Mus musculus Hp1bp3, Heterochromatin protein 1-binding protein 3 (entries 1 to 249 of 498)

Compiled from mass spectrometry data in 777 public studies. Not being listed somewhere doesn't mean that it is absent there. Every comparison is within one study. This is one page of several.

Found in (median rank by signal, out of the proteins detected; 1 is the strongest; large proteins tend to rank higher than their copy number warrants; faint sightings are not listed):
inhibitory forebrain neurons — rank 37 of 3800 (1 study)
kidney glomerulus — rank 100 of 8800 (1 study)
B cells — rank 91 of 6000 (3 studies, 81 to 900)
naive CD8+ T cells — rank 90 of 4700 (2 studies, 81 to 98)
mesangial cells — rank 82 of 3500 (1 study)
primary neurons — rank 130 of 9200 (1 study)
glomerular endothelial cells — rank 91 of 4000 (1 study)
CD4+ T cells — rank 110 of 6100 (9 studies, middle half 73 to 350)
spleen B cells — rank 110 of 5900 (2 studies, 110 to 120)
natural killer cells — rank 130 of 4600 (1 study)
T cells — rank 140 of 5100 (4 studies, 100 to 460)
induced regulatory T cells — rank 120 of 3800 (1 study)
neural retina — rank 160 of 6200 (2 studies, 120 to 210)
preMegE bone marrow progenitors — rank 140 of 4200 (1 study)
glomeruli — rank 220 of 9700 (1 study)
naive CD4+ T cells — rank 130 of 3500 (4 studies, 100 to 150)
spinal cord stem cell cultures — rank 180 of 4900 (1 study)
forebrain excitatory neurons — rank 180 of 4700 (1 study)
cerebral microvessels — rank 130 of 2300 (1 study)
peritoneal mast cells — rank 190 of 4700 (1 study)
blood basophils — rank 170 of 3700 (1 study)
C2C12 cells — rank 240 of 7200 (1 study)
peritoneal exudate cells — rank 220 of 4700 (1 study)
dentate gyrus granule cell layer — rank 200 of 3700 (1 study)
preCFU-E bone marrow progenitors — rank 220 of 4400 (1 study)
AML cells — rank 250 of 5600 (1 study)
marginal zone B cells — rank 240 of 4900 (1 study)
splenic marginal zone B cells — rank 240 of 4900 (1 study)
hematopoietic stem cells — rank 130 of 1500 (3 studies, 66 to 150)
cortical thymic epithelial cells — rank 190 of 2900 (1 study)
splenic CD4+ T cells — rank 150 of 1700 (1 study)
dendritic cells — rank 84 of 560 (1 study)
lung tumor — rank 260 of 5000 (2 studies, 200 to 320)
cortical GFP-negative cells — rank 230 of 3900 (2 studies, 150 to 320)
thymus — rank 330 of 7900 (2 studies, 320 to 330)
lung neutrophils — rank 230 of 4000 (2 studies, 210 to 260)
γδT17 cells — rank 290 of 6100 (1 study)
bone marrow pro/pre-B cells — rank 250 of 4200 (1 study)
bone marrow neutrophils — rank 240 of 4000 (3 studies, 180 to 260)
retina — rank 220 of 3000 (16 studies, middle half 150 to 350)
alveolar type 2 cells — rank 250 of 3700 (1 study)
activated B cells — rank 380 of 7800 (2 studies, 340 to 410)
aortic root — rank 210 of 2400 (1 study)
brain endothelial cells — rank 250 of 3100 (7 studies, 150 to 430)
nucleus pulposus — rank 290 of 4300 (1 study)
splenic red pulp macrophages — rank 360 of 6400 (1 study)
gastric epithelial cells — rank 300 of 4400 (1 study)
lymph node T cells — rank 380 of 7000 (1 study)
E0771 cells — rank 350 of 6000 (1 study)
colon epithelium (Mus musculus with Citrobacter rodentium) — rank 360 of 6300 (1 study)
fibroblasts — rank 370 of 6400 (2 studies, 350 to 390)
bone marrow inflammatory monocytes — rank 380 of 6700 (1 study)
macrophages — rank 350 of 5500 (2 studies, 330 to 380)
dorsal root ganglion macrophages — rank 210 of 1900 (1 study)
ear dermis — rank 220 of 2000 (1 study)
astrocytes — rank 410 of 6800 (2 studies, 280 to 540)
intestinal epithelial cells — rank 420 of 7300 (1 study)
preosteoclasts — rank 380 of 5600 (1 study)
lineage-negative bone marrow cells — rank 330 of 4000 (1 study)
bone marrow monocytes — rank 330 of 4100 (1 study)
cultured microglia — rank 440 of 7000 (1 study)
muscle stem cells — rank 400 of 5900 (2 studies, 200 to 600)
EpH4 cells — rank 220 of 1800 (1 study)
spleen — rank 440 of 6600 (11 studies, middle half 300 to 810)
Hoxb8-FL cells — rank 280 of 2600 (1 study)
blood myeloid cells — rank 420 of 6000 (1 study)
KP-1 cells — rank 330 of 3600 (1 study)
hematopoietic progenitor cells — rank 450 of 6600 (1 study)
spinal cord macrophages — rank 520 of 8400 (1 study)
MH22a cells — rank 450 of 6300 (1 study)
thoracic aorta — rank 510 of 7900 (1 study)
glomerulus — rank 370 of 4200 (5 studies, 280 to 480)
paw skin — rank 490 of 6900 (2 studies, 480 to 500)
blood progenitor cells — rank 530 of 8300 (1 study)
cortical projection neurons — rank 230 of 1400 (1 study)
microglia — rank 460 of 6000 (9 studies, middle half 250 to 660)
IMG microglial cells — rank 530 of 7700 (2 studies, 530 to 540)
bone marrow myeloid cells — rank 110 of 300 (1 study)
peritoneal macrophages — rank 510 of 6800 (1 study)
cone photoreceptors — rank 210 of 1100 (1 study)
T-cell blasts — rank 400 of 4100 (1 study)
liver endothelial cells — rank 400 of 4100 (1 study)
B16-F10 cells — rank 540 of 7400 (1 study)
primary myoblasts — rank 450 of 5000 (2 studies, 190 to 710)
CD8+ T cells — rank 520 of 6500 (15 studies, middle half 330 to 750)
cortical neurons (Mus musculus with West Nile virus) — rank 460 of 4800 (1 study)
spinal cord neural stem cells — rank 490 of 5400 (1 study)
activated CD4+ T cells — rank 460 of 4600 (2 studies, 350 to 570)
hippocampal neurons — rank 580 of 7300 (2 studies, 520 to 630)
cortical neurons — rank 470 of 4900 (9 studies, middle half 200 to 550)
olfactory bulb — rank 420 of 3600 (3 studies, 200 to 1600)
forepaw — rank 410 of 3500 (1 study)
dorsal root ganglion — rank 630 of 7900 (3 studies, 550 to 850)
pancreatic islets — rank 530 of 5500 (7 studies, 430 to 640)
NSC-34 cells — rank 560 of 6300 (1 study)
mast cells — rank 580 of 6600 (1 study)
Th17 cells — rank 500 of 4600 (2 studies, 340 to 650)
cytotoxic T cells — rank 590 of 6600 (5 studies, 440 to 810)
LSK hematopoietic stem and progenitor cells — rank 290 of 1500 (1 study)
liver sinusoidal endothelial cells — rank 600 of 6500 (1 study)
Hoxb8-derived macrophages — rank 500 of 4300 (1 study)
podocytes — rank 560 of 5500 (2 studies, 100 to 1000)
cardiac outflow tract — rank 600 of 6200 (1 study)
heart endothelial cells — rank 220 of 820 (1 study)
embryo head — rank 670 of 7400 (1 study)
Y1 cells — rank 460 of 3400 (1 study)
sciatic nerve — rank 650 of 6700 (4 studies, 600 to 1400)
dentate gyrus — rank 490 of 3800 (2 studies, 360 to 630)
Neuro-2a cells — rank 590 of 5200 (4 studies, 460 to 1200)
ovary — rank 680 of 6900 (2 studies, 290 to 1100)
right atrium — rank 610 of 5500 (2 studies, 450 to 770)
J774A.1 cells — rank 640 of 5900 (1 study)
back skin dermis — rank 360 of 1900 (1 study)
cardiomyocytes — rank 650 of 5800 (2 studies, 540 to 750)
MEF cells — rank 610 of 5100 (1 study)
rod photoreceptors — rank 280 of 1100 (1 study)
lung — rank 620 of 5000 (19 studies, middle half 510 to 810)
CLU177 cells — rank 570 of 4100 (1 study)
B16 cells — rank 670 of 5600 (1 study)
kidney abscess (Mus musculus with Staphylococcus aureus) — rank 410 of 2100 (1 study)
LLC cells — rank 660 of 5500 (1 study)
anterior presomitic mesoderm — rank 790 of 7500 (1 study)
cortical astrocytes — rank 750 of 6500 (1 study)
muscle — rank 550 of 3500 (1 study)
cerebellum — rank 560 of 3500 (12 studies, middle half 370 to 710)
thalamus — rank 880 of 8800 (1 study)
left atrium — rank 690 of 5300 (2 studies, 500 to 880)
back skin — rank 570 of 3600 (1 study)
RAW264.7 cells — rank 670 of 4900 (5 studies, 250 to 1200)
BMA3.1A7 cells — rank 720 of 5500 (1 study)
hippocampal CA pyramidal cell layer — rank 590 of 3800 (1 study)
muscle-tendon junction — rank 570 of 3400 (1 study)
large intestine — rank 830 of 7300 (1 study)
stomach — rank 870 of 7700 (3 studies, 620 to 1400)
distal colon — rank 770 of 6000 (1 study)
forebrain — rank 680 of 4700 (2 studies, 120 to 1200)
spermatocytes — rank 840 of 7000 (1 study)
tenocytes — rank 790 of 6200 (1 study)
lung endothelial cells — rank 300 of 900 (1 study)
embryonic cerebral cortex — rank 790 of 6200 (2 studies, 620 to 960)
spermatogonia — rank 780 of 5900 (2 studies, 750 to 820)
circle of Willis — rank 650 of 4000 (1 study)
fetal liver HSPCs — rank 650 of 3800 (1 study)
leukemia stem cells — rank 830 of 6100 (2 studies, 760 to 900)
colon (Mus musculus with Citrobacter rodentium) — rank 740 of 4700 (1 study)
MutuDC cells — rank 860 of 6400 (1 study)
abscess interface (Mus musculus with Staphylococcus aureus) — rank 510 of 2200 (1 study)
proximal colon — rank 840 of 5900 (1 study)
sublingual gland — rank 680 of 3900 (1 study)
LM3 cells — rank 830 of 5800 (1 study)
gonadal white adipocytes — rank 960 of 7600 (1 study)
jejunum — rank 810 of 5400 (3 studies, 590 to 2000)
somites — rank 960 of 7500 (1 study)
skeletal muscle endothelial cells — rank 320 of 810 (1 study)
forearm bone — rank 890 of 6400 (1 study)
frontal cortex — rank 820 of 5400 (2 studies, 770 to 860)
prefrontal cortex — rank 840 of 5600 (4 studies, 770 to 1000)
pelvis — rank 870 of 6100 (1 study)
midbrain — rank 800 of 5100 (1 study)
bone marrow — rank 580 of 2600 (5 studies, 380 to 1900)
reprogrammed hepatocytes — rank 710 of 3800 (1 study)
MC3T3 cells — rank 250 of 480 (1 study)
KPK cells — rank 700 of 3700 (1 study)
striatum — rank 810 of 4900 (10 studies, middle half 700 to 1000)
femur — rank 910 of 6200 (1 study)
head — rank 880 of 5800 (1 study)
cortical cultures (Mus musculus with Human alphaherpesvirus 1) — rank 740 of 4100 (1 study)
suprachiasmatic nucleus — rank 450 of 1500 (1 study)
Hoxb8-derived neutrophils — rank 730 of 3900 (1 study)
submandibular gland — rank 740 of 3900 (1 study)
bone marrow-derived macrophages — rank 790 of 4300 (12 studies, middle half 540 to 1000)
N9 microglia — rank 960 of 6300 (1 study)
bone marrow-derived dendritic cells (Mus musculus with Murine coronavirus) — rank 610 of 2600 (1 study)
posterior presomitic mesoderm — rank 1000 of 7400 (1 study)
calvaria — rank 830 of 4600 (1 study)
gonadal adipose tissue — rank 980 of 6400 (1 study)
intestinal crypts — rank 760 of 3800 (2 studies, 450 to 1100)
ileum — rank 770 of 3800 (2 studies, 730 to 820)
middle cerebral artery — rank 410 of 1100 (1 study)
right ventricle — rank 880 of 4900 (3 studies, 630 to 1000)
kidney — rank 910 of 5200 (21 studies, middle half 500 to 1300)
small intestine epithelium — rank 820 of 4200 (2 studies, 780 to 870)
adipose tissue — rank 1000 of 6500 (1 study)
neuroblastoma tumor — rank 1200 of 8200 (2 studies, 720 to 1600)
diaphragm — rank 1000 of 6100 (1 study)
brain — rank 960 of 5300 (40 studies, middle half 650 to 1400)
kidney tubules — rank 1000 of 6100 (2 studies, 990 to 1100)
Ba/F3 cells — rank 920 of 4900 (3 studies, 660 to 1000)
cardiac endothelial cells — rank 620 of 2100 (1 study)
neural stem cells — rank 820 of 3700 (4 studies, 280 to 1500)
left ventricle — rank 920 of 4700 (6 studies, 680 to 1400)
liver-recruited macrophages — rank 920 of 4600 (1 study)
NIH-3T3 cells — rank 950 of 4900 (7 studies, 440 to 1400)
kidney (Mus musculus with Mouse kidney parvovirus) — rank 620 of 2100 (1 study)
pancreatic epithelial cells — rank 1000 of 5400 (1 study)
kidney cortex — rank 590 of 1800 (1 study)
intestinal organoids — rank 950 of 4600 (3 studies, 930 to 1400)
cortical cultures — rank 720 of 2700 (2 studies)
alveolar macrophages — rank 910 of 4000 (1 study)
skin — rank 740 of 2600 (4 studies, 590 to 1000)
bone marrow-derived dendritic cells — rank 770 of 2900 (2 studies, 630 to 920)
cecum — rank 940 of 4200 (1 study)
cornea — rank 460 of 1000 (2 studies, 450 to 460)
lymph node fibroblastic reticular cells — rank 760 of 2800 (1 study)
Hoxb8 progenitor cells — rank 1000 of 4800 (1 study)
tail tendon — rank 710 of 2300 (1 study)
hepatoma cells — rank 1400 of 8600 (1 study)
Purkinje cells — rank 760 of 2600 (1 study)
mammary tumor cells — rank 780 of 2800 (2 studies, 410 to 1100)
cerebral cortex — rank 1000 of 4500 (15 studies, middle half 860 to 1300)
intestine — rank 1300 of 7600 (3 studies, 1200 to 2200)
aortic arch — rank 660 of 1900 (2 studies, 530 to 790)
prostate — rank 830 of 3100 (2 studies, 800 to 860)
motor cortex — rank 680 of 2100 (1 study)
Th2 cells — rank 1300 of 7200 (2 studies, 390 to 2200)
bEnd.3 cells — rank 1100 of 5300 (2 studies, 1100 to 1200)
colon — rank 950 of 3700 (10 studies, middle half 780 to 1100)
pancreatic cancer cells — rank 1300 of 7100 (1 study)
small mesenteric artery — rank 520 of 1100 (1 study)
colon epithelial cells — rank 1100 of 4700 (5 studies, 600 to 1200)
hypothalamus — rank 1200 of 6000 (7 studies, 590 to 2700)
embryonic fibroblasts — rank 1200 of 5000 (25 studies, middle half 880 to 1200)
pancreas — rank 1400 of 7400 (2 studies, 1200 to 1600)
cornea (Mus musculus with Homo sapiens) — rank 470 of 830 (1 study)
hippocampal slice culture — rank 700 of 1800 (1 study)
nucleus accumbens — rank 720 of 1900 (3 studies, 560 to 1700)
heart left ventricle — rank 1100 of 4200 (5 studies, 860 to 1500)
immortalized bone marrow-derived macrophages — rank 1100 of 4400 (5 studies, 750 to 1600)
brown adipose tissue — rank 1100 of 4500 (10 studies, middle half 910 to 1300)
cancer-associated fibroblasts — rank 1200 of 5500 (1 study)
MIN6 cells — rank 1500 of 8300 (1 study)
lens — rank 940 of 3100 (2 studies, 860 to 1000)
aorta — rank 1000 of 3600 (5 studies, 770 to 1200)
osteoclasts — rank 1000 of 3400 (1 study)
synovial fluid — rank 770 of 2000 (1 study)
AML12 cells — rank 1100 of 4100 (3 studies, 890 to 1800)
immortalized macrophages — rank 1000 of 3400 (2 studies, 760 to 1300)
hippocampus — rank 1200 of 4300 (40 studies, middle half 780 to 1700)
trachea — rank 630 of 1300 (1 study)
RAW264.7 cells (Mus musculus with Streptococcus suis) — rank 950 of 2800 (1 study)
superior mesenteric artery — rank 880 of 2400 (1 study)
spinal cord — rank 1000 of 3300 (5 studies, 750 to 1600)
mixed forebrain culture — rank 1000 of 3300 (1 study)
tendon — rank 980 of 3000 (2 studies, 580 to 1400)
subcutaneous white adipose tissue — rank 1400 of 6100 (3 studies, 980 to 1500)
granulosa cells — rank 1000 of 3200 (1 study)
calvarial osteoblasts — rank 1300 of 4800 (1 study)
soleus muscle — rank 1300 of 4800 (5 studies, 1100 to 1600)
heart — rank 1200 of 4100 (27 studies, middle half 890 to 1500)